**White adipose tissue metabolites in adult female F344 rats after 8 weeks of treadmill training versus sedentary controls**

Six-month-old female Fischer 344 rats ran on a treadmill 5 days a week for 8 weeks under a progressive protocol at roughly 70% of maximal oxygen uptake, with session length rising from 20 to 50 minutes. Sedentary controls of the same cohort and age were handled on a stationary treadmill on the same schedule. White adipose tissue from both groups was analysed by untargeted reversed-phase LC-MS in positive ion mode.

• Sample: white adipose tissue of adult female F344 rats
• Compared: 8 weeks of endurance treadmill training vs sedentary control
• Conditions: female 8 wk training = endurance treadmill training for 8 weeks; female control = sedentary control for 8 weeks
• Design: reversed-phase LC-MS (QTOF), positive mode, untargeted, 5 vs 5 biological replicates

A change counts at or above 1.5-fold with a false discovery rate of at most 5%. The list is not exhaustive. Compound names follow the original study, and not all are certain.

Of 137 compounds tested, 1 was higher and none lower in “female 8 wk training” than in “female control”.

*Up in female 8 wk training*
metabolite	fold	q
CAR 4:0	1.8x	0.05

CAR 4:0, a short-chain acylcarnitine formed from butyryl-CoA during fatty acid oxidation or from its isomer isobutyryl-CoA during valine breakdown, is higher in trained females. Male rats of this strain, trained or sedentary, carry much higher levels of this metabolite in white fat than females, so the training effect is small compared with the sex difference.